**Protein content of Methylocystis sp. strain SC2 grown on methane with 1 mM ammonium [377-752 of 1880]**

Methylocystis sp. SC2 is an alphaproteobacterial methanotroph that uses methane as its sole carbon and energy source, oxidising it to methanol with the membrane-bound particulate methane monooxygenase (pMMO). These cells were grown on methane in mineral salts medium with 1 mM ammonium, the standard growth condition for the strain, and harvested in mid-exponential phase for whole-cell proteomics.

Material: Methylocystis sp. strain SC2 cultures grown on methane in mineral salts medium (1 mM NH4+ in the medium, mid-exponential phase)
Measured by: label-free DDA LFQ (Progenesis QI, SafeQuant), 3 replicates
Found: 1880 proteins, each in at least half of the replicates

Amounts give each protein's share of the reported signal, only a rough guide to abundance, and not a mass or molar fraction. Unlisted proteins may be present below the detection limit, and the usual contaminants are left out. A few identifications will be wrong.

Gene	Protein	Amount (ppm)
secY	Protein translocase subunit SecY	400
BN69_0246	Cysteine desulfurase	400
BN69_1251	Signal peptide peptidase SppA, 36K type	400
BN69_1219	Glycosyltransferase involved in cell wall biogenesis	400
trpS	Tryptophan--tRNA ligase	400
BN69_3358	Acetyl-CoA acetyltransferase	400
BN69_2880	Thioredoxin peroxidase (AhpC, alkyl hydroperoxide reductase)	390
rplR	50S ribosomal protein L18	390
BN69_2984	GSCFA domain protein	390
BN69_0071	Peptidase M23B	390
gyrB	DNA gyrase subunit B	390
BN69_2081	Bifunctional protein HldE	390
BN69_0323	Transketolase central region	390
BN69_0910	Thioredoxin	390
BN69_3395	Uncharacterized protein	390
glyS	Glycine--tRNA ligase beta subunit	390
argF	Ornithine carbamoyltransferase	390
BN69_3536	Uncharacterized protein	390
BN69_2285	Redoxin domain protein	380
BN69_1936	Acetolactate synthase, small subunit	380
BN69_0773	Periplasmic protein-like protein	380
purC	Phosphoribosylaminoimidazole-succinocarboxamide synthase	380
BN69_2083	UDP-glucose/GDP-mannose dehydrogenase	380
gltX1	Glutamate--tRNA ligase	380
grpE	Protein GrpE	380
BN69_1253	Protease Do	370
BN69_3153	DEAD/DEAH box helicase domain protein	370
valS	Valine--tRNA ligase	370
BN69_0186	Regulatory protein TetR	370
BN69_2786	Uncharacterized protein	370
dxr	1-deoxy-D-xylulose 5-phosphate reductoisomerase	370
BN69_1709	Hopanoid biosynthesis associated radical SAM protein HpnH	360
BN69_1166	Methyltransferase type 12	360
argB	Acetylglutamate kinase	360
BN69_0607	DEAD/DEAH box helicase domain protein	360
BN69_2007	Probable transcriptional regulatory protein BN69_2007	360
BN69_0195	ETC complex I subunit conserved region	360
BN69_1551	Uncharacterized protein	360
BN69_0895	Isocitrate dehydrogenase	350
BN69_1937	Acetolactate synthase	350
rpsN	30S ribosomal protein S14	350
rpsR	30S ribosomal protein S18	350
BN69_0273	Serine-type D-Ala-D-Ala carboxypeptidase	340
BN69_0973	Methyltransferase regulatory domain containing protein	340
BN69_0912	UPF0434 protein BN69_0912	340
BN69_1893	Endoribonuclease L-PSP	340
trpA	Tryptophan synthase alpha chain	340
BN69_2279	Uncharacterized protein	340
BN69_2996	Uncharacterized protein	340
ppdK	Pyruvate, phosphate dikinase	340
BN69_1992	Dihydrolipoyllysine-residue succinyltransferase component of 2-oxoglutarate dehydrogenase complex	340
BN69_1685	Ribosomal RNA adenine methylase transferase	340
BN69_3294	Choloylglycine hydrolase	340
BN69_1342	Uncharacterized protein	340
BN69_2236	Rhodanese domain protein	340
purD	Phosphoribosylamine--glycine ligase	340
BN69_1874	Uncharacterized protein	330
BN69_3665	Enoyl-CoA hydratase/isomerase	330
BN69_2322	Enoyl-[acyl-carrier-protein] reductase	330
ychF	Ribosome-binding ATPase YchF	330
rpmA	50S ribosomal protein L27	330
BN69_0580	Heat shock protein Hsp20	330
BN69_0789	8-amino-7-oxononanoate synthase	330
BN69_2111	Uncharacterized protein	330
trpB	Tryptophan synthase beta chain	330
BN69_0509	GatB/Yqey domain protein	330
BN69_0406	CarD family transcriptional regulator	320
BN69_0545	Uncharacterized protein	320
BN69_0523	Tetratricopeptide TPR_1 repeat-containing protein	320
BN69_0527	Periplasmic solute binding protein	320
BN69_0634	Glutamate/cysteine ligase	320
BN69_2210	Peptidase M20	310
adk	Adenylate kinase	310
thiC	Phosphomethylpyrimidine synthase	310
BN69_3069	Polyhydroxyalkonate synthesis repressor	310
BN69_2544	Uncharacterized protein	310
MTR	Vitamin-B12 dependent methionine synthase	310
murF	UDP-N-acetylmuramoyl-tripeptide--D-alanyl-D-alanine ligase	310
BN69_2857	Putative membrane-bound lytic murein transglycosylase protein	310
BN69_1452	NADH dehydrogenase (Ubiquinone), 24 kDa subunit	310
BN69_0889	CreA family protein	310
secF	Protein-export membrane protein SecF	300
BN69_3056	Threonine synthase	300
BN69_2997	Polyprenyl synthetase	300
BN69_2591	TonB-dependent receptor	300
BN69_0238	Methionine--tRNA ligase	300
BN69_1138	Uncharacterized protein	300
tolB	Protein TolB	300
glmU	Bifunctional protein GlmU	300
BN69_2442	Plasma membrane-type ATPase	290
ppa	Inorganic pyrophosphatase	290
BN69_2191	Malonyl CoA-acyl carrier protein transacylase	290
hisC	Histidinol-phosphate aminotransferase	290
ubiG	Ubiquinone biosynthesis O-methyltransferase	290
BN69_3295	Uncharacterized protein	290
BN69_0020	O-succinylhomoserine sulfhydrylase	290
BN69_0579	Ubiquinone biosynthesis hydroxylase, UbiH/UbiF/VisC/COQ6 family	290
BN69_1046	Flavoprotein	290
BN69_3592	Glutathione S-transferase domain	280
cysN	Sulfate adenylyltransferase subunit 1	280
BN69_2831	Heavy metal translocating P-type ATPase	280
BN69_2287	Uncharacterized protein	280
BN69_2222	PduO protein	280
BN69_2013	Uncharacterized protein	280
BN69_2157	Import inner membrane translocase subunit Tim44	280
BN69_1693	ABC transporter domain-containing protein	270
BN69_3359	Acyl-CoA dehydrogenase domain-containing protein	270
BN69_1091	UDP-glucose 4-epimerase	270
bamD	Outer membrane protein assembly factor BamD	270
recA	Protein RecA	270
BN69_1131	Endoribonuclease L-PSP	270
BN69_0225	Nitrogen assimilation regulatory protein, NtrX	270
BN69_3246	Extracellular ligand-binding receptor	270
BN69_3157	Uncharacterized protein	270
BN69_0790	YghO protein	270
BN69_3271	Uncharacterized protein	270
nuoB	NADH-quinone oxidoreductase subunit B	260
BN69_3047	Invasion associated locus B family protein	260
BN69_2405	Phosphate-binding protein PstS	260
BN69_0097	Ubiquinol-cytochrome c reductase iron-sulfur subunit	260
BN69_0736	Nitrite and sulphite reductase 4Fe-4S region	260
plsX	Phosphate acyltransferase	260
infA	Translation initiation factor IF-1	260
BN69_2794	Selenium-binding protein, putative	260
gltX2	Glutamate--tRNA ligase	260
hisS	Histidine--tRNA ligase	260
BN69_3214	Transcriptional regulator, GntR family with aminotransferase domain	260
BN69_1291	Two component transcriptional regulator, winged helix family	250
BN69_3434	Carbonic anhydrase	250
BN69_3097	LemA family protein	250
BN69_0257	Alpha/beta hydrolase fold protein	250
BN69_0918	Extracellular solute-binding protein family 5	250
BN69_1724	Ribonuclease T2	250
acsA	Acetyl-coenzyme A synthetase	250
BN69_3334	Methylthioadenosine phosphorylase	250
BN69_0191	Aminotransferase class III	250
BN69_2514	Uncharacterized protein	250
BN69_2234	Alpha/beta hydrolase fold protein	240
BN69_1313	Chaperone DnaJ domain protein	240
BN69_1979	Uncharacterized protein	240
BN69_3521	AMP-dependent synthetase and ligase	240
infC	Translation initiation factor IF-3	240
BN69_2574	ATPase associated with various cellular activities AAA_3	240
BN69_3403	Uncharacterized protein	240
BN69_3220	Succinate dehydrogenase iron-sulfur subunit	230
BN69_3400	Methyltransferase type 11	230
BN69_2398	Polysaccharide export protein	230
BN69_1983	Preprotein translocase, SecE subunit	230
BN69_0349	PRC-barrel domain protein	230
BN69_2186	Aminodeoxychorismate lyase	230
BN69_1130	Uncharacterized protein	230
BN69_3150	ATP-dependent Clp protease, ATP-binding subunit ClpA	230
BN69_0483	Anaerobic glycerol-3-phosphate dehydrogenase subunit C	230
BN69_0482	Uncharacterized protein	230
murG	UDP-N-acetylglucosamine--N-acetylmuramyl-(pentapeptide) pyrophosphoryl-undecaprenol N-acetylglucosamine transferase	230
BN69_1057	Alpha/beta hydrolase fold protein	230
BN69_2206	Response regulator receiver protein	220
BN69_0746	Glycosyl transferase family 2	220
BN69_3230	Glutathione S-transferase domain	220
BN69_3071	Uncharacterized protein	220
BN69_0694	Uncharacterized protein	220
BN69_3448	Uncharacterized protein	220
BN69_0583	Formylmethanofuran dehydrogenase subunit C	220
BN69_0593	TonB-dependent receptor	220
BN69_3568	Inositol monophosphatase	220
BN69_3136	Uridylate kinase	220
murD	UDP-N-acetylmuramoylalanine--D-glutamate ligase	220
BN69_1290	Uncharacterized protein	220
purF	Amidophosphoribosyltransferase	220
pqqB	Coenzyme PQQ synthesis protein B	220
BN69_2754	3-demethylubiquinone-9 3-O-methyltransferase	220
BN69_0850	Uncharacterized protein	220
argC	N-acetyl-gamma-glutamyl-phosphate reductase	220
BN69_0056	Lipase family protein	220
BN69_3575	Putative lysophospholipase L2	220
BN69_0373	Putative O-methyltransferase superfamily protein	210
BN69_1135	Carbonic anhydrase	210
murC	UDP-N-acetylmuramate--L-alanine ligase	210
fabA	3-hydroxydecanoyl-[acyl-carrier-protein] dehydratase	210
BN69_0194	Uncharacterized protein	210
BN69_3249	Thioredoxin reductase	210
BN69_0281	Cysteine synthase	210
truB	tRNA pseudouridine synthase B	210
BN69_2390	Methyltransferase FkbM family	210
surE	5'-nucleotidase SurE	210
BN69_1089	Beta-ketoacyl synthase	210
BN69_1457	Serine-type D-Ala-D-Ala carboxypeptidase	200
BN69_1167	Nitroreductase	200
BN69_0813	Adenylosuccinate lyase	200
BN69_1563	Polyprenyl synthetase	200
pheS	Phenylalanine--tRNA ligase alpha subunit	200
psd	Phosphatidylserine decarboxylase proenzyme	200
BN69_2288	Redoxin domain protein	200
BN69_2781	Uncharacterized protein	200
lysS	Lysine--tRNA ligase	200
BN69_2296	LemA family protein	200
ppc	Phosphoenolpyruvate carboxylase	200
rpmG	50S ribosomal protein L33	200
BN69_2762	Uncharacterized protein	200
BN69_0594	EF-Hand, Calmodulin	200
BN69_2823	4a-hydroxytetrahydrobiopterin dehydratase	190
BN69_3107	Aminopeptidase N	190
BN69_2449	Putative ABC transporter protein	190
BN69_0716	Nucleoid-associated protein BN69_0716	190
BN69_3501	Anthranilate synthase component I	190
smc	Chromosome partition protein Smc	190
BN69_1376	BolA family protein	190
BN69_0263	Methyltransferase FkbM family	190
BN69_0102	Fructose-1,6-bisphosphatase	190
BN69_1671	Uncharacterized protein	190
BN69_1384	Cytochrome-c peroxidase	190
BN69_1427	3-Oxoacyl-(Acyl-carrier-protein (ACP)) synthase III domain protein	190
BN69_2532	Uncharacterized protein	190
argH	Argininosuccinate lyase	190
BN69_1777	Uncharacterized protein	180
BN69_2931	Glyoxalase/bleomycin resistance protein/dioxygenase	180
prs	Ribose-phosphate pyrophosphokinase	180
BN69_2231	Pseudouridine synthase	180
BN69_2594	TonB-system energizer ExbB	180
BN69_2418	Peptide chain release factor 2	180
anmK	Anhydro-N-acetylmuramic acid kinase	180
BN69_2435	Cytochrome c oxidase subunit II	180
rimP	Ribosome maturation factor RimP	180
tyrS	Tyrosine--tRNA ligase	180
BN69_3407	Sulfate ABC transporter, periplasmic sulfate-binding protein	180
fabH1	3-oxoacyl-[acyl-carrier-protein] synthase 3	180
BN69_0410	Tol-pal system protein YbgF	180
trpC	Indole-3-glycerol phosphate synthase	180
purH	Bifunctional purine biosynthesis protein PurH	170
BN69_0248	FeS assembly ATPase SufC	170
BN69_0961	Dihydrolipoyl dehydrogenase	170
BN69_2709	Antibiotic biosynthesis monooxygenase	170
dnaA	Chromosomal replication initiator protein DnaA	170
BN69_2130	Uncharacterized protein	170
BN69_1209	Methylmalonyl-CoA epimerase	170
SC2p1_00900	Heavy metal efflux pump, CzcA family	170
BN69_0949	GCN5-related N-acetyltransferase	170
rbfA	Ribosome-binding factor A	170
BN69_3523	Lipid A ABC exporter family, fused ATPase and inner membrane subunits	170
map	Methionine aminopeptidase	170
BN69_2536	Conserved hypothetical	170
BN69_0380	Aspartokinase	170
BN69_2982	Dihydrolipoyl dehydrogenase	170
BN69_0101	Homoserine dehydrogenase	160
BN69_1707	Squalene-hopene cyclase	160
purM	Phosphoribosylformylglycinamidine cyclo-ligase	160
BN69_2432	Band 7 family protein	160
BN69_1886	Uncharacterized protein	160
lptD	LPS-assembly protein LptD	160
BN69_2812	Aminotransferase class I and I	160
BN69_2448	ABC-type transport system protein	160
prfC	Peptide chain release factor 3	160
BN69_3046	Uncharacterized protein	160
BN69_1448	NAD-dependent formate dehydrogenase, delta subunit	160
BN69_2397	Capsular exopolysaccharide family	160
SC2p1_02150	Putative patatin-like phospholipase	160
BN69_1330	Uncharacterized protein	160
BN69_0899	Scaffold protein Nfu/NifU	160
rnd	Ribonuclease D	160
BN69_2985	Uncharacterized protein	160
ubiB	Probable protein kinase UbiB	160
BN69_3365	3'-5' exonuclease	160
BN69_1335	TonB-dependent receptor	160
BN69_2080	NAD dependent epimerase/dehydratase family protein	160
sucA	2-oxoglutarate dehydrogenase E1 component (Alpha-ketoglutarate dehydrogenase)	160
BN69_2305	Uncharacterized protein	160
parC	DNA topoisomerase 4 subunit A	160
BN69_1887	Uncharacterized protein	160
BN69_1350	Dihydroorotase	160
BN69_2109	Uncharacterized protein	160
hdeA	Probable acid stress chaperone HdeA	160
BN69_0568	Glycosyl transferase group 1	160
BN69_1542	Adenylate/guanylate cyclase protein with TPR repeats	150
BN69_2813	ErfK/YbiS/YcfS/YnhG family protein	150
BN69_3593	Peptidoglycan-binding lysin domain containing protein	150
avhB4	Type IV secretory pathway protein, AvhB4	150
BN69_1791	Rhodanese domain protein	150
BN69_0197	P-Phosphate transport regulator	150
ribH	6,7-dimethyl-8-ribityllumazine synthase	150
BN69_0223	Nitrogen metabolism transcriptional regulator, NtrC, Fis Family	150
BN69_1927	RNA polymerase, sigma-24 subunit, ECF subfamily	150
coxN	Cytochrome c oxidase subunit 1	150
BN69_2076	Phosphoheptose isomerase	150
rpsU	30S ribosomal protein S21	150
cysD2	Sulfate adenylyltransferase subunit 2	150
accD	Acetyl-coenzyme A carboxylase carboxyl transferase subunit beta	150
BN69_0806	Uncharacterized protein	150
BN69_0923	ABC transporter related protein	150
BN69_0734	Phosphoadenylyl-sulfate reductase	150
BN69_0493	Uncharacterized protein	150
BN69_1537	Uncharacterized protein	150
BN69_2946	Uncharacterized protein	150
BN69_2084	NAD-dependent epimerase/dehydratase family protein	140
nuoI	NADH-quinone oxidoreductase subunit I	140
pdxH	Pyridoxine/pyridoxamine 5'-phosphate oxidase	140
BN69_0916	5'-Nucleotidase domain-containing protein	140
murB	UDP-N-acetylenolpyruvoylglucosamine reductase	140
dksA	RNA polymerase-binding transcription factor DksA	140
BN69_3587	Uncharacterized protein	140
hisB	Imidazoleglycerol-phosphate dehydratase	140
BN69_1067	Signal peptidase I	140
BN69_2999	Radical SAM domain protein	140
pdxJ	Pyridoxine 5'-phosphate synthase	140
BN69_0320	Iron-sulfur cluster carrier protein	140
BN69_1343	BNR repeat-containing glycosyl hydrolase	140
BN69_0696	ABC transporter related protein	140
nusB	N utilization substance protein B homolog	140
BN69_0874	Maf-like protein BN69_0874	140
BN69_1932	3-dehydroquinate synthase	140
BN69_1371	Cobalt chelatase, pCobT subunit	140
BN69_0488	L-sorbosone dehydrogenase	140
ispH	4-hydroxy-3-methylbut-2-enyl diphosphate reductase	140
BN69_3089	Uncharacterized protein	140
ftsY	Signal recognition particle receptor FtsY	140
carA	Carbamoyl-phosphate synthase small chain	130
BN69_2092	Putative Methyltransferase	130
BN69_2960	3,4-dihydroxy-2-butanone 4-phosphate synthase	130
BN69_0831	Uncharacterized protein	130
BN69_3362	Lytic murein transglycosylase	130
uvrA	UvrABC system protein A	130
BN69_2428	Putative ATP-dependent OLD family endonuclease	130
BN69_1434	Pyridoxamine 5'-phosphate oxidase-related FMN-binding protein	130
dapE	Succinyl-diaminopimelate desuccinylase	130
BN69_0957	Lytic murein transglycosylase	130
BN69_1182	Fumarate reductase/succinate dehydrogenase flavoprotein domain protein	130
BN69_0405	4Fe-4S ferredoxin iron-sulfur binding domain-containing protein	130
BN69_0566	Glycosyl transferase group 1	130
BN69_2151	Carbonic anhydrase	130
BN69_1379	D-3-phosphoglycerate dehydrogenase	130
BN69_3123	Cobalamin biosynthesis protein CobW	130
BN69_2383	Glycosyl transferase group 1	130
mfd	Transcription-repair-coupling factor	130
BN69_0347	Replicative DNA helicase	130
BN69_0099	Cytochrome c1	130
ddl	D-alanine--D-alanine ligase	130
BN69_0882	ABC transporter related protein	130
BN69_1044	Dihydroneopterin aldolase	130
BN69_1504	Uncharacterized protein	130
BN69_3515	Uncharacterized protein	130
BN69_2901	Uncharacterized protein	130
purK	N5-carboxyaminoimidazole ribonucleotide synthase	130
BN69_2011	NAD-dependent epimerase/dehydratase	130
BN69_3108	Efflux transporter, RND family, MFP subunit	130
BN69_3120	Precorrin-8X methylmutase	130
BN69_2433	Extracellular solute-binding protein family 5	130
BN69_0719	tRNA synthetase class II (G/H/P/S)	130
BN69_0891	Multi-sensor hybrid histidine kinase	130
BN69_1778	Short-chain dehydrogenase/reductase SDR	130
BN69_1751		120
pdhA	Pyruvate dehydrogenase E1 component subunit alpha	120
BN69_2261	Methylenetetrahydrofolate reductase	120
BN69_2085	Methyltransferase	120
BN69_3239	Protein TolQ	120
SC2p1_01680	Putative periplasmic copper-binding protein/CusF-like domain	120
BN69_0476	SH3 type 3 domain protein	120
hisA	1-(5-phosphoribosyl)-5-[(5-phosphoribosylamino)methylideneamino] imidazole-4-carboxamide isomerase	120
BN69_2177	BolA family protein	120
BN69_2088	Transketolase, central region	120
BN69_0307	TonB-dependent siderophore receptor	120
BN69_1688	Efflux transporter, RND family, MFP subunit	120
BN69_2950	Glyoxalase/bleomycin resistance protein/dioxygenase	120
BN69_2377	Uncharacterized protein	120
dnaJ	Chaperone protein DnaJ	120
ppk	Polyphosphate kinase	120
BN69_3343	Uncharacterized protein	120
BN69_0164	Uncharacterized protein	120
BN69_0440	Uncharacterized protein	120
BN69_0500	Outer membrane protein	120
BN69_0970	Uncharacterized protein	120
BN69_3059	Translation elongation factor Small GTP-binding protein domain	120
BN69_1294	PTS system fructose subfamily IIA component	120
BN69_2848	Efflux transporter, RND family, MFP subunit	120
BN69_1195	Uncharacterized protein	120
BN69_1341	Putative SH3, pleckstrin-like and PDZ/DHR/GLGF domain-containing protein	120
BN69_3354	Uncharacterized protein	120
BN69_0078	Glycosyltransferase 36	120